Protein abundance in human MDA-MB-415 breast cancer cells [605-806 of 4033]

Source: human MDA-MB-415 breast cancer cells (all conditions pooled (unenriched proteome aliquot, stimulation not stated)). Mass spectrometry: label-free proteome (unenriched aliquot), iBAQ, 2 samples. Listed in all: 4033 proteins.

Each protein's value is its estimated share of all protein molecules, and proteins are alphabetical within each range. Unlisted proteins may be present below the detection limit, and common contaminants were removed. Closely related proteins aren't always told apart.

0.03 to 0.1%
Gene name	Accession	Name
ARL3	P36405	ADP-ribosylation factor-like protein 3
ATP5MK	Q96IX5	ATP synthase F(0) complex subunit k, mitochondrial
ATP6V1G1	O75348	V-type proton ATPase subunit G 1
COPB2	P35606	Coatomer subunit beta'
COPS8	Q99627	COP9 signalosome complex subunit 8
DYNC1H1	Q14204	Cytoplasmic dynein 1 heavy chain 1
ERO1A	Q96HE7	ERO1-like protein alpha
MARS1	P56192	Methionine--tRNA ligase, cytoplasmic
NAGK	Q9UJ70	N-acetyl-D-glucosamine kinase
PDXK	O00764	Pyridoxal kinase
PPP2CA/PPP2CB	P67775	Serine/threonine-protein phosphatase 2A catalytic subunit alpha isoform
PSMB7	Q99436	Proteasome subunit beta type-7
THEM6	Q8WUY1	Protein THEM6

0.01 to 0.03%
Gene	Accession	Protein
AARS1	P49588	Alanine--tRNA ligase, cytoplasmic
ABHD14B	Q96IU4	Putative protein-lysine deacylase ABHD14B
ACAT2	Q9BWD1	Acetyl-CoA acetyltransferase, cytosolic
ACO2	Q99798	Aconitate hydratase, mitochondrial
ACTR1A	P61163	Alpha-centractin
ADRM1	Q16186	Proteasomal ubiquitin receptor ADRM1
AKR1C3	P42330	Aldo-keto reductase family 1 member C3
ALDH2	P05091	Aldehyde dehydrogenase, mitochondrial
ANKRD22	Q5VYY1	Ankyrin repeat domain-containing protein 22
ANP32E	Q9BTT0	Acidic leucine-rich nuclear phosphoprotein 32 family member E
APEX1	P27695	DNA repair nuclease/redox regulator APEX1
APMAP	Q9HDC9	Adipocyte plasma membrane-associated protein
ARPC1B	O15143	Actin-related protein 2/3 complex subunit 1B
ARPC2	O15144	Actin-related protein 2/3 complex subunit 2
ATP5ME	P56385	ATP synthase F(0) complex subunit e, mitochondrial
ATP5MF	P56134	ATP synthase F(0) complex subunit f, mitochondrial
ATP5PF	P18859	ATP synthase peripheral stalk subunit F6, mitochondrial
BCAP31	P51572	B-cell receptor-associated protein 31
BUB3	O43684	Mitotic checkpoint protein BUB3
CAPN2	P17655	Calpain-2 catalytic subunit
CBX3	Q13185	Chromobox protein homolog 3
CLIC6	Q96NY7	Chloride intracellular channel protein 6
CNDP2	Q96KP4	Cytosolic non-specific dipeptidase
COASY	Q13057	Bifunctional coenzyme A synthase
COPS2	P61201	COP9 signalosome complex subunit 2
CORO1B	Q9BR76	Coronin-1B
COX6C	P09669	Cytochrome c oxidase subunit 6C
COX7A2	P14406	Cytochrome c oxidase subunit 7A2, mitochondrial
CPNE3	O75131	Copine-3
CSNK2A1/CSNK2A3	P68400	Casein kinase II subunit alpha
CSNK2B	P67870	Casein kinase II subunit beta
CSRP1	P21291	Cysteine and glycine-rich protein 1
CYB5R1	Q9UHQ9	NADH-cytochrome b5 reductase 1
CYRIB	Q9NUQ9	CYFIP-related Rac1 interactor B
DARS1	P14868	Aspartate--tRNA ligase, cytoplasmic
DCXR	Q7Z4W1	L-xylulose reductase
DDX1	Q92499	ATP-dependent RNA helicase DDX1
DDX5	P17844	Probable ATP-dependent RNA helicase DDX5
DHCR24	Q15392	Delta(24)-sterol reductase
DHFR	P00374	Dihydrofolate reductase
DHX15	O43143	ATP-dependent RNA helicase DHX15
DHX9	Q08211	ATP-dependent RNA helicase A
DLST	P36957	Dihydrolipoyllysine-residue succinyltransferase component of 2-oxoglutarate dehydrogenase complex, mitochondrial
DNAJA1	P31689	DnaJ homolog subfamily A member 1
EBP	Q15125	3-beta-hydroxysteroid-Delta(8),Delta(7)-isomerase
EIF2S1	P05198	Eukaryotic translation initiation factor 2 subunit 1
EIF3E	P60228	Eukaryotic translation initiation factor 3 subunit E
ELAVL1	Q15717	ELAV-like protein 1
ELOC	Q15369	Elongin-C
EPRS1	P07814	Bifunctional glutamate/proline--tRNA ligase
ERMP1	Q7Z2K6	Endoplasmic reticulum metallopeptidase 1
ESYT1	Q9BSJ8	Extended synaptotagmin-1
FAM162A	Q96A26	Protein FAM162A
FARSB	Q9NSD9	Phenylalanine--tRNA ligase beta subunit
FDPS	P14324	Farnesyl pyrophosphate synthase
FKBP2	P26885	Peptidyl-prolyl cis-trans isomerase FKBP2
FUBP1	Q96AE4	Far upstream element-binding protein 1
FUS	P35637	RNA-binding protein FUS
GFPT1	Q06210	Glutamine--fructose-6-phosphate aminotransferase [isomerizing] 1
GLRX	P35754	Glutaredoxin-1
GLTP	Q9NZD2	Glycolipid transfer protein
GMPS	P49915	GMP synthase [glutamine-hydrolyzing]
GNPDA1	P46926	Glucosamine-6-phosphate deaminase 1
GRB2	P62993	Growth factor receptor-bound protein 2
GSR	P00390	Glutathione reductase, mitochondrial
HACD3	Q9P035	Very-long-chain (3R)-3-hydroxyacyl-CoA dehydratase 3
HARS1	P12081	Histidine--tRNA ligase, cytoplasmic
HAT1	O14929	Histone acetyltransferase type B catalytic subunit
HDAC2	Q92769	Histone deacetylase 2
HEXB	P07686	Beta-hexosaminidase subunit beta
HIBCH	Q6NVY1	3-hydroxyisobutyryl-CoA hydrolase, mitochondrial
HINT2	Q9BX68	Adenosine 5'-monophosphoramidase HINT2
HNRNPH1	P31943	Heterogeneous nuclear ribonucleoprotein H
HSBP1	O75506	Heat shock factor-binding protein 1
HSD17B12	Q53GQ0	Very-long-chain 3-oxoacyl-CoA reductase
HSPA2	P54652	Heat shock-related 70 kDa protein 2
IDH3B	O43837	Isocitrate dehydrogenase [NAD] subunit beta, mitochondrial
IMPDH2	P12268	Inosine-5'-monophosphate dehydrogenase 2
IPO5	O00410	Importin-5
ISOC2	Q96AB3	Isochorismatase domain-containing protein 2
KPNA6	O60684	Importin subunit alpha-7
LAMP2	P13473	Lysosome-associated membrane glycoprotein 2
LAMTOR5	O43504	Ragulator complex protein LAMTOR5
LMAN1	P49257	Protein ERGIC-53
LMNB1	P20700	Lamin-B1
LRRC47	Q8N1G4	Leucine-rich repeat-containing protein 47
LSM6	P62312	U6 snRNA-associated Sm-like protein LSm6
MAGOHB	Q96A72	Protein mago nashi homolog 2
MATR3	P43243	Matrin-3
MCTS1	Q9ULC4	Malignant T-cell-amplified sequence 1
MIX23	Q4VC31	Protein MIX23
MLEC	Q14165	Malectin
MRPS25	P82663	Small ribosomal subunit protein mS25
MTCH2	Q9Y6C9	Mitochondrial carrier homolog 2
MTPN	P58546	Myotrophin
NAA50	Q9GZZ1	N-alpha-acetyltransferase 50
NAP1L4	Q99733	Nucleosome assembly protein 1-like 4
NDUFAB1	O14561	Acyl carrier protein, mitochondrial
NHERF1	O14745	Na(+)/H(+) exchange regulatory cofactor NHE-RF1
NIPSNAP1	Q9BPW8	Protein NipSnap homolog 1
NMES1	Q9C002	Normal mucosa of esophagus-specific gene 1 protein
NUDC	Q9Y266	Nuclear migration protein nudC
OLA1	Q9NTK5	Obg-like ATPase 1
PABPN1/BCL2L2	Q86U42	Polyadenylate-binding protein 2
PCK2	Q16822	Phosphoenolpyruvate carboxykinase [GTP], mitochondrial
PDCD6IP	Q8WUM4	Programmed cell death 6-interacting protein
PEF1	Q9UBV8	Peflin
PFDN4	Q9NQP4	Prefoldin subunit 4
PFDN5	Q99471	Prefoldin subunit 5
PGLS	O95336	6-phosphogluconolactonase
PLEC	Q15149	Plectin
PLIN3	O60664	Perilipin-3
PMM2	O15305	Phosphomannomutase 2
PPIC	P45877	Peptidyl-prolyl cis-trans isomerase C
PPP2R2A	P63151	Serine/threonine-protein phosphatase 2A 55 kDa regulatory subunit B alpha isoform
PREP	P48147	Prolyl endopeptidase
PRMT1	Q99873	Protein arginine N-methyltransferase 1
PRPF19	Q9UMS4	Pre-mRNA-processing factor 19
PRXL2A	Q9BRX8	Peroxiredoxin-like 2A
PSMB6	P28072	Proteasome subunit beta type-6
PSMB8	P28062	Proteasome subunit beta type-8
PSMC3	P17980	26S proteasome regulatory subunit 6A
PSMC5	P62195	26S proteasome regulatory subunit 8
PSMD12	O00232	26S proteasome non-ATPase regulatory subunit 12
PSMD13	Q9UNM6	26S proteasome non-ATPase regulatory subunit 13
PSMD14	O00487	26S proteasome non-ATPase regulatory subunit 14
PSMD2	Q13200	26S proteasome non-ATPase regulatory subunit 2
PSMD8	P48556	26S proteasome non-ATPase regulatory subunit 8
PUF60	Q9UHX1	Poly(U)-binding-splicing factor PUF60
PYCR1	P32322	Pyrroline-5-carboxylate reductase 1, mitochondrial
PYGB	P11216	Glycogen phosphorylase, brain form
RAB18	Q9NP72	Ras-related protein Rab-18
RALY	Q9UKM9	RNA-binding protein Raly
RANGAP1	P46060	Ran GTPase-activating protein 1
RBM8A	Q9Y5S9	RNA-binding protein 8A
RCC1	P18754	Regulator of chromosome condensation
RPA3	P35244	Replication protein A 14 kDa subunit
RPL18	Q07020	Large ribosomal subunit protein eL18
RPL34	P49207	Large ribosomal subunit protein eL34
RPS6	P62753	Small ribosomal subunit protein eS6
S100A9	P06702	Protein S100-A9
S100P	P25815	Protein S100-P
SARS1	P49591	Serine--tRNA ligase, cytoplasmic
SCP2	P22307	Sterol carrier protein 2
SEC24C	P53992	Protein transport protein Sec24C
SELENBP1	Q13228	Methanethiol oxidase
SEPHS1	P49903	Selenide, water dikinase 1
SEPTIN2	Q15019	Septin-2
SEPTIN7	Q16181	Septin-7
SF3B3	Q15393	Splicing factor 3B subunit 3
SFN	P31947	14-3-3 protein sigma
SFXN1	Q9H9B4	Sideroflexin-1
SH3BGRL3	Q9H299	SH3 domain-binding glutamic acid-rich-like protein 3
SIGMAR1	Q99720	Sigma non-opioid intracellular receptor 1
SKIC8	Q9GZS3	Superkiller complex protein 8
SLC25A11	Q02978	Mitochondrial 2-oxoglutarate/malate carrier protein
SNCG	O76070	Gamma-synuclein
SNRPA	P09012	U1 small nuclear ribonucleoprotein A
SNRPA1	P09661	U2 small nuclear ribonucleoprotein A'
SNX12	Q9UMY4	Sorting nexin-12
SRSF1	Q07955	Serine/arginine-rich splicing factor 1
SRSF2	Q01130	Serine/arginine-rich splicing factor 2
SSB	P05455	Lupus La protein
STARD10	Q9Y365	START domain-containing protein 10
SUCLG2	Q96I99	Succinate--CoA ligase [GDP-forming] subunit beta, mitochondrial
SYAP1	Q96A49	Synapse-associated protein 1
TARS1	P26639	Threonine--tRNA ligase 1, cytoplasmic
TFG	Q92734	Protein TFG
THOC3	Q96J01	THO complex subunit 3
TMED2	Q15363	Transmembrane emp24 domain-containing protein 2
TMED9	Q9BVK6	Transmembrane emp24 domain-containing protein 9
TMEM263	Q8WUH6	Transmembrane protein 263
TMPO	P42167	Lamina-associated polypeptide 2, isoforms beta/gamma
TRMT112	Q9UI30	Multifunctional methyltransferase subunit TRM112-like protein
TXN2	Q99757	Thioredoxin, mitochondrial
TXNRD1	Q16881	Thioredoxin reductase 1, cytoplasmic
TYMP	P19971	Thymidine phosphorylase
UBE2K	P61086	Ubiquitin-conjugating enzyme E2 K
UBE2L6	O14933	Ubiquitin/ISG15-conjugating enzyme E2 L6
UBE2M	P61081	NEDD8-conjugating enzyme Ubc12
USP14	P54578	Ubiquitin carboxyl-terminal hydrolase 14
VASP	P50552	Vasodilator-stimulated phosphoprotein
VCL	P18206	Vinculin
VDAC3	Q9Y277	Non-selective voltage-gated ion channel VDAC3
VPS26A	O75436	Vacuolar protein sorting-associated protein 26A
VPS35	Q96QK1	Vacuolar protein sorting-associated protein 35
XPO1	O14980	Exportin-1
YKT6	O15498	Synaptobrevin homolog YKT6
YWHAH	Q04917	14-3-3 protein eta